**Protein content of human SK-MEL-3 melanoma cells (rows 1–478 of 8130)**

SK-MEL-3 is a human melanoma cell line, classed by its supplier as derived from a metastasis. Cells were grown in DMEM with fetal bovine serum, harvested near confluence and lysed whole in urea for label-free data-independent acquisition mass spectrometry.

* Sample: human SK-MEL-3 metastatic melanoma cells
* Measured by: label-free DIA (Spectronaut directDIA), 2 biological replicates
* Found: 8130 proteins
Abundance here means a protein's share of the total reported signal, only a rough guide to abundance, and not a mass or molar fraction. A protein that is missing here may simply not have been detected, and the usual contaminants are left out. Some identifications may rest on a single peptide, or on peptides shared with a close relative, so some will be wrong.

| gene | protein name | abundance (ppm) |
| --- | --- | --- |
| ACTG1 | Actin, cytoplasmic 2 | 17000 |
| GAPDH | Glyceraldehyde-3-phosphate dehydrogenase | 11000 |
| H2AC20/H2AC18 | Histone H2A type 2-C | 9300 |
| H2BC12/H2BC12L/H2BC5/… | Histone H2B type 1-K | 8600 |
| PPIA | Peptidyl-prolyl cis-trans isomerase A | 8500 |
| TUBA1B | Tubulin alpha-1B chain | 8500 |
| EEF1A1 | Elongation factor 1-alpha 1 | 8300 |
| TUBB4B | Tubulin beta-4B chain | 6500 |
| MDH2 | Malate dehydrogenase, mitochondrial | 5400 |
| PKM | Pyruvate kinase PKM | 5400 |
| HSP90AB1 | Heat shock protein HSP 90-beta | 5300 |
| VIM | Vimentin | 5200 |
| ALDOA | Fructose-bisphosphate aldolase A | 5000 |
| ANXA2 | Annexin A2 | 4900 |
| ENO1 | Alpha-enolase | 4900 |
| CTSD | Cathepsin D | 4700 |
| HSPA8 | Heat shock cognate 71 kDa protein | 4500 |
| LGALS1 | Galectin-1 | 4400 |
| PFN1 | Profilin-1 | 4300 |
| YWHAB | 14-3-3 protein beta/alpha | 4200 |
| HSPE1 | 10 kDa heat shock protein, mitochondrial | 4100 |
| NPM1 | Nucleophosmin | 4100 |
| CFL1 | Cofilin-1 | 3800 |
| HNRNPA2B1 | Heterogeneous nuclear ribonucleoproteins A2/B1 | 3500 |
| NME2 | Nucleoside diphosphate kinase B | 3300 |
| LMNA | Prelamin-A/C | 3200 |
| HSPD1 | 60 kDa heat shock protein, mitochondrial | 3200 |
| HSPB1 | Heat shock protein beta-1 | 3000 |
| ACTB | Actin, cytoplasmic 1 | 3000 |
| VAT1 | Synaptic vesicle membrane protein VAT-1 homolog | 2900 |
| CALU | Calumenin | 2900 |
| HSP90B1 | Endoplasmin | 2800 |
| TPI1 | Triosephosphate isomerase | 2800 |
| LDHB | L-lactate dehydrogenase B chain | 2700 |
| LDHA | L-lactate dehydrogenase A chain | 2600 |
| P4HB | Protein disulfide-isomerase | 2600 |
| LGALS3 | Galectin-3 | 2500 |
| TUBB | Tubulin beta chain | 2500 |
| RPS27A | Ubiquitin-ribosomal protein eS31 fusion protein | 2500 |
| TKT | Transketolase | 2500 |
| PGK1 | Phosphoglycerate kinase 1 | 2400 |
| PYGB | Glycogen phosphorylase, brain form | 2400 |
| HSPA1A/HSPA1B | Heat shock 70 kDa protein 1A | 2300 |
| CANX | Calnexin | 2300 |
| ATP5F1A | ATP synthase F(1) complex subunit alpha, mitochondrial | 2300 |
| EEF1G | Elongation factor 1-gamma | 2200 |
| NAMPT | Nicotinamide phosphoribosyltransferase | 2200 |
| HNRNPK | Heterogeneous nuclear ribonucleoprotein K | 2100 |
| PSAP | Prosaposin | 2100 |
| STOM | Stomatin | 2000 |
| HSPA9 | Stress-70 protein, mitochondrial | 2000 |
| GPNMB | Transmembrane glycoprotein NMB | 2000 |
| S100A11 | Protein S100-A11 | 2000 |
| PRDX5 | Peroxiredoxin-5, mitochondrial | 2000 |
| GSTO1 | Glutathione S-transferase omega-1 | 2000 |
| SQSTM1 | Sequestosome-1 | 1900 |
| NCL | Nucleolin | 1900 |
| PPIB | Peptidyl-prolyl cis-trans isomerase B | 1900 |
| YWHAG | 14-3-3 protein gamma | 1900 |
| RAN | GTP-binding nuclear protein Ran | 1800 |
| SLC25A5 | ADP/ATP translocase 2 | 1800 |
| TUBB2A | Tubulin beta-2A chain | 1800 |
| RDX | Radixin | 1700 |
| YWHAZ | 14-3-3 protein zeta/delta | 1700 |
| ACTN2 | Alpha-actinin-2 | 1700 |
| GOT2 | Aspartate aminotransferase, mitochondrial | 1700 |
| EIF4G3 | Eukaryotic translation initiation factor 4 gamma 3 | 1700 |
| EEF2 | Elongation factor 2 | 1700 |
| ANKRD36/ANKRD36C/ANKRD36B | Ankyrin repeat domain-containing protein 36A | 1600 |
| PDIA3 | Protein disulfide-isomerase A3 | 1600 |
| DES | Desmin | 1500 |
| TXN | Thioredoxin | 1500 |
| EIF4A1 | Eukaryotic initiation factor 4A-I | 1500 |
| HADHB | Trifunctional enzyme subunit beta, mitochondrial | 1500 |
| SFPQ | Splicing factor, proline- and glutamine-rich | 1500 |
| HSP90AA1 | Heat shock protein HSP 90-alpha | 1500 |
| CALR | Calreticulin | 1500 |
| AHCY | Adenosylhomocysteinase | 1500 |
| RPLP2 | Large ribosomal subunit protein P2 | 1500 |
| RPL4 | Large ribosomal subunit protein uL4 | 1500 |
| TPD52L2 | Tumor protein D54 | 1400 |
| ATOX1 | Copper transport protein ATOX1 | 1400 |
| TMSB10 | Thymosin beta-10 | 1400 |
| ARHGDIA | Rho GDP-dissociation inhibitor 1 | 1400 |
| RPLP1 | Large ribosomal subunit protein P1 | 1400 |
| PRDX6 | Peroxiredoxin-6 | 1400 |
| GANAB | Neutral alpha-glucosidase AB | 1400 |
| YWHAE | 14-3-3 protein epsilon | 1400 |
| ATP5F1B | ATP synthase F(1) complex subunit beta, mitochondrial | 1400 |
| CRYAB | Alpha-crystallin B chain | 1300 |
| HADHA | Trifunctional enzyme subunit alpha, mitochondrial | 1300 |
| CLTC | Clathrin heavy chain 1 | 1300 |
| HSPA5 | Endoplasmic reticulum chaperone BiP | 1300 |
| H1-3 | Histone H1.3 | 1300 |
| S100A10 | Protein S100-A10 | 1300 |
| CYCS | Cytochrome c | 1300 |
| RPS25 | Small ribosomal subunit protein eS25 | 1200 |
| C1QBP | Complement component 1 Q subcomponent-binding protein, mitochondrial | 1200 |
| RPL19 | Large ribosomal subunit protein eL19 | 1200 |
| AHNAK | Neuroblast differentiation-associated protein AHNAK | 1200 |
| RPL31 | Large ribosomal subunit protein eL31 | 1200 |
| ASAH1 | Acid ceramidase | 1200 |
| SLC25A3 | Solute carrier family 25 member 3 | 1200 |
| RPL8 | Large ribosomal subunit protein uL2 | 1200 |
| MIF | Macrophage migration inhibitory factor | 1200 |
| ACTN1 | Alpha-actinin-1 | 1200 |
| H4C1 | Histone H4 | 1200 |
| HNRNPC | Heterogeneous nuclear ribonucleoproteins C1/C2 | 1200 |
| TPM4 | Tropomyosin alpha-4 chain | 1200 |
| TPM3 | Tropomyosin alpha-3 chain | 1200 |
| NQO1 | NAD(P)H dehydrogenase [quinone] 1 | 1200 |
| SH3BGRL3 | SH3 domain-binding glutamic acid-rich-like protein 3 | 1200 |
| PCBP2 | Poly(rC)-binding protein 2 | 1200 |
| RPL30 | Large ribosomal subunit protein eL30 | 1200 |
| HNRNPH1 | Heterogeneous nuclear ribonucleoprotein H | 1200 |
| GSTP1 | Glutathione S-transferase P | 1200 |
| FLNA | Filamin-A | 1100 |
| CALM1/CALM2/CALM3 | Calmodulin-1 | 1100 |
| IDH2 | Isocitrate dehydrogenase [NADP], mitochondrial | 1100 |
| RPS10 | Small ribosomal subunit protein eS10 | 1100 |
| KIF5B | Kinesin-1 heavy chain | 1100 |
| LAMP1 | Lysosome-associated membrane glycoprotein 1 | 1100 |
| IDH3A | Isocitrate dehydrogenase [NAD] subunit alpha, mitochondrial | 1100 |
| RPL23A | Large ribosomal subunit protein uL23 | 1100 |
| PEBP1 | Phosphatidylethanolamine-binding protein 1 | 1100 |
| CLIC1 | Chloride intracellular channel protein 1 | 1100 |
| EIF5A | Eukaryotic translation initiation factor 5A-1 | 1100 |
| VDAC1 | Non-selective voltage-gated ion channel VDAC1 | 1100 |
| MDH1 | Malate dehydrogenase, cytoplasmic | 1100 |
| PDIA4 | Protein disulfide-isomerase A4 | 1100 |
| SSBP1 | Single-stranded DNA-binding protein, mitochondrial | 1100 |
| HNRNPU | Heterogeneous nuclear ribonucleoprotein U | 1100 |
| RPL35 | Large ribosomal subunit protein uL29 | 1100 |
| PDIA6 | Protein disulfide-isomerase A6 | 1100 |
| TUFM | Elongation factor Tu, mitochondrial | 1100 |
| RPL13A | Large ribosomal subunit protein uL13 | 1100 |
| RACK1 | Small ribosomal subunit protein RACK1 | 1100 |
| PARK7 | Parkinson disease protein 7 | 1100 |
| RPS8 | Small ribosomal subunit protein eS8 | 1100 |
| HSP90AB3P | Putative heat shock protein HSP 90-beta-3 | 1100 |
| ARF4 | ADP-ribosylation factor 4 | 1000 |
| SH3RF1 | E3 ubiquitin-protein ligase SH3RF1 | 1000 |
| WARS1 | Tryptophan--tRNA ligase, cytoplasmic | 1000 |
| FASN | Fatty acid synthase | 1000 |
| PCBP1 | Poly(rC)-binding protein 1 | 1000 |
| HEXB | Beta-hexosaminidase subunit beta | 1000 |
| HNRNPA1 | Heterogeneous nuclear ribonucleoprotein A1 | 1000 |
| RAB7A | Ras-related protein Rab-7a | 1000 |
| RPL27A | Large ribosomal subunit protein uL15 | 1000 |
| PHB1 | Prohibitin 1 | 1000 |
| PMEL | Melanocyte protein PMEL | 1000 |
| ARF1 | ADP-ribosylation factor 1 | 990 |
| RPS12 | Small ribosomal subunit protein eS12 | 990 |
| ACOT7 | Cytosolic acyl coenzyme A thioester hydrolase | 990 |
| HM13 | Signal peptide peptidase | 990 |
| SLC3A2 | Amino acid transporter heavy chain SLC3A2 | 980 |
| LMNB2 | Lamin-B2 | 980 |
| CSTB | Cystatin-B | 980 |
| RPS18 | Small ribosomal subunit protein uS13 | 980 |
| PHB2 | Prohibitin-2 | 970 |
| ANXA6 | Annexin A6 | 970 |
| STIP1 | Stress-induced-phosphoprotein 1 | 970 |
| RPL6 | Large ribosomal subunit protein eL6 | 960 |
| RAC1 | Ras-related C3 botulinum toxin substrate 1 | 940 |
| RPL7A | Large ribosomal subunit protein eL8 | 930 |
| RPS7 | Small ribosomal subunit protein eS7 | 930 |
| SET | Protein SET | 920 |
| CS | Citrate synthase, mitochondrial | 920 |
| RPSA | Small ribosomal subunit protein uS2 | 910 |
| ORC1 | Origin recognition complex subunit 1 | 910 |
| RPS3 | Small ribosomal subunit protein uS3 | 900 |
| FKBP9 | Peptidyl-prolyl cis-trans isomerase FKBP9 | 900 |
| HYOU1 | Hypoxia up-regulated protein 1 | 890 |
| ATP6V1B2 | V-type proton ATPase subunit B, brain isoform | 890 |
| RPL13 | Large ribosomal subunit protein eL13 | 880 |
| SCARB2 | Lysosome membrane protein 2 | 880 |
| KPNB1 | Importin subunit beta-1 | 880 |
| RPS13 | Small ribosomal subunit protein uS15 | 880 |
| SRSF1 | Serine/arginine-rich splicing factor 1 | 870 |
| GSN | Gelsolin | 870 |
| CCT3 | T-complex protein 1 subunit gamma | 860 |
| GFPT2 | Glutamine--fructose-6-phosphate aminotransferase [isomerizing] 2 | 860 |
| RNH1 | Ribonuclease inhibitor | 860 |
| RPN1 | Dolichyl-diphosphooligosaccharide--protein glycosyltransferase subunit 1 | 860 |
| PLOD3 | Multifunctional procollagen lysine hydroxylase and glycosyltransferase LH3 | 860 |
| PGAM1 | Phosphoglycerate mutase 1 | 850 |
| FAH | Fumarylacetoacetase | 850 |
| RPS6 | Small ribosomal subunit protein eS6 | 850 |
| RPL11 | Large ribosomal subunit protein uL5 | 850 |
| SRSF2 | Serine/arginine-rich splicing factor 2 | 850 |
| TXNRD1 | Thioredoxin reductase 1, cytoplasmic | 840 |
| SND1 | Staphylococcal nuclease domain-containing protein 1 | 840 |
| TALDO1 | Transaldolase | 840 |
| RPLP0 | Large ribosomal subunit protein uL10 | 840 |
| DDX17 | Probable ATP-dependent RNA helicase DDX17 | 840 |
| PTMA | Prothymosin alpha | 840 |
| NME1 | Nucleoside diphosphate kinase A | 840 |
| ANKHD1 | Ankyrin repeat and KH domain-containing protein 1 | 840 |
| SRSF3 | Serine/arginine-rich splicing factor 3 | 830 |
| RPS4Y1 | Small ribosomal subunit protein eS4, Y isoform 1 | 830 |
| RPS3A | Small ribosomal subunit protein eS1 | 810 |
| GARS1 | Glycine--tRNA ligase | 810 |
| TRIM28 | Transcription intermediary factor 1-beta | 810 |
| TUBA3C/TUBA3D | Tubulin alpha-3C chain | 810 |
| RPS19 | Small ribosomal subunit protein eS19 | 800 |
| RPL18 | Large ribosomal subunit protein eL18 | 800 |
| GPI | Glucose-6-phosphate isomerase | 790 |
| ERP29 | Endoplasmic reticulum resident protein 29 | 790 |
| RPL12 | Large ribosomal subunit protein uL11 | 790 |
| SLAMF1 | Signaling lymphocytic activation molecule | 780 |
| CNP | 2',3'-cyclic-nucleotide 3'-phosphodiesterase | 780 |
| EEF1B2 | Elongation factor 1-beta | 780 |
| RPL22 | Large ribosomal subunit protein eL22 | 780 |
| PDHA1 | Pyruvate dehydrogenase E1 component subunit alpha, somatic form, mitochondrial | 780 |
| HSPA4 | Heat shock 70 kDa protein 4 | 780 |
| DSTN | Destrin | 780 |
| NONO | Non-POU domain-containing octamer-binding protein | 770 |
| UBA1 | Ubiquitin-like modifier-activating enzyme 1 | 770 |
| RAP1B | Ras-related protein Rap-1b | 770 |
| UBE2V1 | Ubiquitin-conjugating enzyme E2 variant 1 | 770 |
| RPL27 | Large ribosomal subunit protein eL27 | 760 |
| SNRPA | U1 small nuclear ribonucleoprotein A | 760 |
| HLA-A | HLA class I histocompatibility antigen, A alpha chain | 760 |
| MT-CO2 | Cytochrome c oxidase subunit 2 | 760 |
| EIF4H | Eukaryotic translation initiation factor 4H | 750 |
| COX5A | Cytochrome c oxidase subunit 5A, mitochondrial | 750 |
| CNDP2 | Cytosolic non-specific dipeptidase | 750 |
| H3-3A | Histone H3.3 | 750 |
| PSMA7 | Proteasome subunit alpha type-7 | 750 |
| COX7A2 | Cytochrome c oxidase subunit 7A2, mitochondrial | 740 |
| SFXN1 | Sideroflexin-1 | 740 |
| UBE2L3 | Ubiquitin-conjugating enzyme E2 L3 | 740 |
| RPS2 | Small ribosomal subunit protein uS5 | 740 |
| ISG15 | Ubiquitin-like protein ISG15 | 740 |
| S100B | Protein S100-B | 730 |
| RPL3 | Large ribosomal subunit protein uL3 | 720 |
| FKBP4 | Peptidyl-prolyl cis-trans isomerase FKBP4 | 720 |
| CCT4 | T-complex protein 1 subunit delta | 720 |
| YWHAQ | 14-3-3 protein theta | 720 |
| CCT8 | T-complex protein 1 subunit theta | 720 |
| LGALS3BP | Galectin-3-binding protein | 720 |
| DDOST | Dolichyl-diphosphooligosaccharide--protein glycosyltransferase 48 kDa subunit | 710 |
| ASH2L | Set1/Ash2 histone methyltransferase complex subunit ASH2 | 710 |
| ACO2 | Aconitate hydratase, mitochondrial | 710 |
| ANP32A | Acidic leucine-rich nuclear phosphoprotein 32 family member A | 710 |
| COX6B1 | Cytochrome c oxidase subunit 6B1 | 710 |
| CBR1 | Carbonyl reductase [NADPH] 1 | 700 |
| MSN | Moesin | 700 |
| HINT1 | Adenosine 5'-monophosphoramidase HINT1 | 700 |
| EFTUD2 | 116 kDa U5 small nuclear ribonucleoprotein component | 700 |
| RPL35A | Large ribosomal subunit protein eL33 | 700 |
| APMAP | Adipocyte plasma membrane-associated protein | 700 |
| XRCC6 | X-ray repair cross-complementing protein 6 | 690 |
| RPS20 | Small ribosomal subunit protein uS10 | 690 |
| ATP1A1 | Sodium/potassium-transporting ATPase subunit alpha-1 | 690 |
| LRPPRC | Leucine-rich PPR motif-containing protein, mitochondrial | 690 |
| LAMP2 | Lysosome-associated membrane glycoprotein 2 | 690 |
| RPL9 | Large ribosomal subunit protein uL6 | 680 |
| RPL18A | Large ribosomal subunit protein eL20 | 680 |
| HNRNPM | Heterogeneous nuclear ribonucleoprotein M | 680 |
| NAPA | Alpha-soluble NSF attachment protein | 680 |
| ANTXR2 | Anthrax toxin receptor 2 | 670 |
| RHOA | Transforming protein RhoA | 670 |
| TUBB6 | Tubulin beta-6 chain | 670 |
| PRKCSH | Glucosidase 2 subunit beta | 670 |
| ACLY | ATP-citrate synthase | 670 |
| DLAT | Dihydrolipoyllysine-residue acetyltransferase component of pyruvate dehydrogenase complex, mitochondrial | 670 |
| YBX1 | Y-box-binding protein 1 | 670 |
| GNB2 | Guanine nucleotide-binding protein G(I)/G(S)/G(T) subunit beta-2 | 660 |
| MAPRE1 | Microtubule-associated protein RP/EB family member 1 | 660 |
| COX5B | Cytochrome c oxidase subunit 5B, mitochondrial | 660 |
| DDX39B | Spliceosome RNA helicase DDX39B | 660 |
| AK2 | Adenylate kinase 2, mitochondrial | 660 |
| PABPC1 | Polyadenylate-binding protein 1 | 660 |
| RPL15 | Large ribosomal subunit protein eL15 | 660 |
| LRRC59 | Leucine-rich repeat-containing protein 59 | 660 |
| PSME1 | Proteasome activator complex subunit 1 | 660 |
| PRDX3 | Thioredoxin-dependent peroxide reductase, mitochondrial | 650 |
| XRCC5 | X-ray repair cross-complementing protein 5 | 650 |
| PTBP1 | Polypyrimidine tract-binding protein 1 | 650 |
| RPL7 | Large ribosomal subunit protein uL30 | 650 |
| ATIC | Bifunctional purine biosynthesis protein ATIC | 650 |
| RALY | RNA-binding protein Raly | 650 |
| ACTN4 | Alpha-actinin-4 | 650 |
| VCP | Transitional endoplasmic reticulum ATPase | 640 |
| ATAD3A | ATPase family AAA domain-containing protein 3A | 640 |
| NDUFA4 | Cytochrome c oxidase subunit NDUFA4 | 640 |
| HIBADH | 3-hydroxyisobutyrate dehydrogenase, mitochondrial | 630 |
| KHSRP | Far upstream element-binding protein 2 | 630 |
| RAB11B | Ras-related protein Rab-11B | 620 |
| MACROH2A1 | Core histone macro-H2A.1 | 620 |
| FKBP1A | Peptidyl-prolyl cis-trans isomerase FKBP1A | 620 |
| PLS3 | Plastin-3 | 620 |
| RPL17 | Large ribosomal subunit protein uL22 | 620 |
| STAT1 | Signal transducer and activator of transcription 1-alpha/beta | 610 |
| AKR1B1 | Aldo-keto reductase family 1 member B1 | 610 |
| MVP | Major vault protein | 610 |
| DDB1 | DNA damage-binding protein 1 | 610 |
| SIX5 | Homeobox protein SIX5 | 610 |
| SNRPB | Small nuclear ribonucleoprotein-associated proteins B and B' | 610 |
| PDCD10 | Programmed cell death protein 10 | 610 |
| ILF3 | Interleukin enhancer-binding factor 3 | 610 |
| PSPC1 | Paraspeckle component 1 | 600 |
| TAF15 | TATA-binding protein-associated factor 2N | 600 |
| CCT6A | T-complex protein 1 subunit zeta | 600 |
| SNRPD3 | Small nuclear ribonucleoprotein Sm D3 | 600 |
| CRYAA | Alpha-crystallin A chain | 600 |
| TIGAR | Fructose-2,6-bisphosphatase TIGAR | 600 |
| RPS14 | Small ribosomal subunit protein uS11 | 590 |
| PRDX2 | Peroxiredoxin-2 | 590 |
| GBA1 | Lysosomal acid glucosylceramidase | 590 |
| SEPTIN7 | Septin-7 | 590 |
| FAU | Ubiquitin-like FUBI-ribosomal protein eS30 fusion protein | 590 |
| ATP6V1E1 | V-type proton ATPase subunit E 1 | 590 |
| SKP1 | S-phase kinase-associated protein 1 | 590 |
| FABP5 | Fatty acid-binding protein 5 | 590 |
| PCMT1 | Protein-L-isoaspartate(D-aspartate) O-methyltransferase | 590 |
| EEF1D | Elongation factor 1-delta | 590 |
| RPL36 | Large ribosomal subunit protein eL36 | 590 |
| RPS28 | Small ribosomal subunit protein eS28 | 580 |
| RPL23 | Large ribosomal subunit protein uL14 | 580 |
| CTSB | Cathepsin B | 580 |
| AIFM1 | Apoptosis-inducing factor 1, mitochondrial | 580 |
| RPL29 | Large ribosomal subunit protein eL29 | 580 |
| MYL6B | Myosin light chain 6B | 580 |
| CCT7 | T-complex protein 1 subunit eta | 580 |
| CD44 | CD44 antigen | 580 |
| CCT5 | T-complex protein 1 subunit epsilon | 570 |
| RPS11 | Small ribosomal subunit protein uS17 | 570 |
| CCT2 | T-complex protein 1 subunit beta | 570 |
| RPL10A | Large ribosomal subunit protein uL1 | 570 |
| RPS4X | Small ribosomal subunit protein eS4, X isoform | 570 |
| DHX9 | ATP-dependent RNA helicase A | 570 |
| SLC25A13 | Electrogenic aspartate/glutamate antiporter SLC25A13, mitochondrial | 570 |
| ABHD10 | Palmitoyl-protein thioesterase ABHD10, mitochondrial | 570 |
| G6PD | Glucose-6-phosphate 1-dehydrogenase | 570 |
| ETFA | Electron transfer flavoprotein subunit alpha, mitochondrial | 560 |
| CTTN | Src substrate cortactin | 560 |
| ST13 | Hsc70-interacting protein | 560 |
| UBE2N | Ubiquitin-conjugating enzyme E2 N | 560 |
| LAP3 | Cytosol aminopeptidase | 550 |
| ILF2 | Interleukin enhancer-binding factor 2 | 550 |
| DYNC1H1 | Cytoplasmic dynein 1 heavy chain 1 | 550 |
| ATP6V1A | V-type proton ATPase catalytic subunit A | 550 |
| RPL28 | Large ribosomal subunit protein eL28 | 550 |
| HEXA | Beta-hexosaminidase subunit alpha | 540 |
| ETFB | Electron transfer flavoprotein subunit beta | 540 |
| SETX | Probable helicase senataxin | 540 |
| COPG2 | Coatomer subunit gamma-2 | 540 |
| ATP6V1G2 | V-type proton ATPase subunit G 2 | 540 |
| SOD1 | Superoxide dismutase [Cu-Zn] | 540 |
| SLC25A11 | Mitochondrial 2-oxoglutarate/malate carrier protein | 530 |
| SUMO3 | Small ubiquitin-related modifier 3 | 530 |
| IDH1 | Isocitrate dehydrogenase [NADP] cytoplasmic | 530 |
| STXBP1 | Syntaxin-binding protein 1 | 530 |
| UQCRC2 | Cytochrome b-c1 complex subunit 2, mitochondrial | 530 |
| RPS15A | Small ribosomal subunit protein uS8 | 530 |
| TFRC | Transferrin receptor protein 1 | 530 |
| TUBAL3 | Tubulin alpha chain-like 3 | 530 |
| MATR3 | Matrin-3 | 520 |
| GDI2 | Rab GDP dissociation inhibitor beta | 520 |
| SYNCRIP | Heterogeneous nuclear ribonucleoprotein Q | 520 |
| CSE1L | Exportin-2 | 520 |
| MYL12B/MYL12A | Myosin regulatory light chain 12B | 520 |
| STMN1 | Stathmin | 520 |
| RPL34 | Large ribosomal subunit protein eL34 | 520 |
| MAN2C1 | Alpha-mannosidase 2C1 | 510 |
| NSFL1C | NSFL1 cofactor p47 | 510 |
| ZBTB37 | Zinc finger and BTB domain-containing protein 37 | 510 |
| MAP4 | Microtubule-associated protein 4 | 510 |
| M6PR | Cation-dependent mannose-6-phosphate receptor | 500 |
| H2BC26 | Histone H2B type 3-B | 500 |
| RPL14 | Large ribosomal subunit protein eL14 | 500 |
| RPS9 | Small ribosomal subunit protein uS4 | 500 |
| RPN2 | Dolichyl-diphosphooligosaccharide--protein glycosyltransferase subunit 2 | 500 |
| SBDS | Ribosome maturation protein SBDS | 500 |
| RPS21 | Small ribosomal subunit protein eS21 | 500 |
| RPS16 | Small ribosomal subunit protein uS9 | 500 |
| PCNA | Proliferating cell nuclear antigen | 500 |
| PFKM | ATP-dependent 6-phosphofructokinase, muscle type | 500 |
| APEX1 | DNA repair nuclease/redox regulator APEX1 | 500 |
| RPL38 | Large ribosomal subunit protein eL38 | 500 |
| BANF1 | Barrier-to-autointegration factor | 500 |
| ELOB | Elongin-B | 500 |
| RCN1 | Reticulocalbin-1 | 500 |
| APRT | Adenine phosphoribosyltransferase | 490 |
| HNRNPA3 | Heterogeneous nuclear ribonucleoprotein A3 | 490 |
| RPL32 | Large ribosomal subunit protein eL32 | 490 |
| ACP1 | Low molecular weight phosphotyrosine protein phosphatase | 490 |
| TAGLN2 | Transgelin-2 | 490 |
| DLST | Dihydrolipoyllysine-residue succinyltransferase component of 2-oxoglutarate dehydrogenase complex, mitochondrial | 490 |
| UPP1 | Uridine phosphorylase 1 | 490 |
| QPRT | Nicotinate-nucleotide pyrophosphorylase [carboxylating] | 490 |
| CAP1 | Adenylyl cyclase-associated protein 1 | 490 |
| EIF4B | Eukaryotic translation initiation factor 4B | 480 |
| ACTR3 | Actin-related protein 3 | 480 |
| STX7 | Syntaxin-7 | 480 |
| ATP6V0D1 | V-type proton ATPase subunit d 1 | 480 |
| ENO2 | Gamma-enolase | 480 |
| PSMB2 | Proteasome subunit beta type-2 | 480 |
| USP5 | Ubiquitin carboxyl-terminal hydrolase 5 | 480 |
| H2AC21 | Histone H2A type 2-B | 480 |
| PGD | 6-phosphogluconate dehydrogenase, decarboxylating | 480 |
| BLVRA | Biliverdin reductase A | 480 |
| RAB32 | Ras-related protein Rab-32 | 470 |
| IMMT | MICOS complex subunit MIC60 | 470 |
| ACAT1 | Acetyl-CoA acetyltransferase, mitochondrial | 470 |
| RBM12 | RNA-binding protein 12 | 470 |
| MTPN | Myotrophin | 470 |
| NACA | Nascent polypeptide-associated complex subunit alpha, muscle-specific form | 470 |
| RBBP4 | Histone-binding protein RBBP4 | 470 |
| TPP1 | Tripeptidyl-peptidase 1 | 470 |
| TBCA | Tubulin-specific chaperone A | 470 |
| CALD1 | Caldesmon | 470 |
| DLD | Dihydrolipoyl dehydrogenase, mitochondrial | 470 |
| PSMA1 | Proteasome subunit alpha type-1 | 470 |
| PSMA4 | Proteasome subunit alpha type-4 | 470 |
| NIPSNAP2 | Protein NipSnap homolog 2 | 470 |
| RPS26 | Small ribosomal subunit protein eS26 | 470 |
| PGM1 | Phosphoglucomutase-1 | 470 |
| MAPK1 | Mitogen-activated protein kinase 1 | 470 |
| FLNB | Filamin-B | 460 |
| MYL6 | Myosin light polypeptide 6 | 460 |
| YWHAH | 14-3-3 protein eta | 460 |
| NAP1L1 | Nucleosome assembly protein 1-like 1 | 460 |
| RTN4 | Reticulon-4 | 460 |
| VDAC2 | Non-selective voltage-gated ion channel VDAC2 | 460 |
| ATP6V1G1 | V-type proton ATPase subunit G 1 | 460 |
| MANF | Mesencephalic astrocyte-derived neurotrophic factor | 460 |
| PARP1 | Poly [ADP-ribose] polymerase 1 | 460 |
| KMT2E | Inactive histone-lysine N-methyltransferase 2E | 460 |
| EPHB4 | Ephrin type-B receptor 4 | 450 |
| EIF2S1 | Eukaryotic translation initiation factor 2 subunit 1 | 450 |
| GSR | Glutathione reductase, mitochondrial | 450 |
| CD63 | CD63 antigen | 450 |
| MYH9 | Myosin-9 | 450 |
| ERP44 | Endoplasmic reticulum resident protein 44 | 450 |
| FKBP11 | Peptidyl-prolyl cis-trans isomerase FKBP11 | 450 |
| GNS | N-acetylglucosamine-6-sulfatase | 450 |
| CAND1 | Cullin-associated NEDD8-dissociated protein 1 | 450 |
| NDUFS3 | NADH dehydrogenase [ubiquinone] iron-sulfur protein 3, mitochondrial | 440 |
| MTHFD1 | C-1-tetrahydrofolate synthase, cytoplasmic | 440 |
| WDR1 | WD repeat-containing protein 1 | 440 |
| VARS1 | Valine--tRNA ligase | 440 |
| CDK2 | Cyclin-dependent kinase 2 | 440 |
| TXNDC5 | Thioredoxin domain-containing protein 5 | 440 |
| ATP2A2 | Sarcoplasmic/endoplasmic reticulum calcium ATPase 2 | 440 |
| C10orf67 | Uncharacterized protein C10orf67, mitochondrial | 440 |
| CORO1B | Coronin-1B | 440 |
| HNRNPD | Heterogeneous nuclear ribonucleoprotein D0 | 440 |
| CUTA | Protein CutA | 430 |
| UQCRC1 | Cytochrome b-c1 complex subunit 1, mitochondrial | 430 |
| SRSF6 | Serine/arginine-rich splicing factor 6 | 430 |
| HNRNPAB | Heterogeneous nuclear ribonucleoprotein A/B | 430 |
| SUB1 | Activated RNA polymerase II transcriptional coactivator p15 | 430 |
| EIF2S2 | Eukaryotic translation initiation factor 2 subunit 2 | 430 |
| RPS5 | Small ribosomal subunit protein uS7 | 430 |
| PTGES3 | Prostaglandin E synthase 3 | 430 |
| PDHB | Pyruvate dehydrogenase E1 component subunit beta, mitochondrial | 430 |
| DDX5 | Probable ATP-dependent RNA helicase DDX5 | 430 |
| NFATC4 | Nuclear factor of activated T-cells, cytoplasmic 4 | 420 |
| PLEC | Plectin | 420 |
| SNX3 | Sorting nexin-3 | 420 |
| H1-0 | Histone H1.0 | 420 |
| HSD17B10 | 3-hydroxyacyl-CoA dehydrogenase type-2 | 420 |
| PSPH | Phosphoserine phosphatase | 420 |
| MTHFD2 | Bifunctional methylenetetrahydrofolate dehydrogenase/cyclohydrolase, mitochondrial | 420 |
| TOMM22 | Mitochondrial import receptor subunit TOM22 homolog | 420 |
| LASP1 | LIM and SH3 domain protein 1 | 420 |
| SERPINH1 | Serpin H1 | 420 |
| SFXN3 | Sideroflexin-3 | 420 |
| PFKP | ATP-dependent 6-phosphofructokinase, platelet type | 420 |
| HNRNPDL | Heterogeneous nuclear ribonucleoprotein D-like | 420 |
| PPP1CA | Serine/threonine-protein phosphatase PP1-alpha catalytic subunit | 420 |
| ACAA2 | 3-ketoacyl-CoA thiolase, mitochondrial | 420 |
| PPP2CB | Serine/threonine-protein phosphatase 2A catalytic subunit beta isoform | 420 |
| LONP1 | Lon protease homolog, mitochondrial | 420 |
| TARS1 | Threonine--tRNA ligase 1, cytoplasmic | 420 |

Along with actin, GAPDH, histones and cyclophilin A, this line shows high levels of cathepsin D and of endoplasmic reticulum proteins such as calumenin, protein disulfide-isomerase and calnexin. Mitochondrial malate dehydrogenase also ranks unusually high. The two replicates are duplicate dishes of the one line, so they come from a single individual.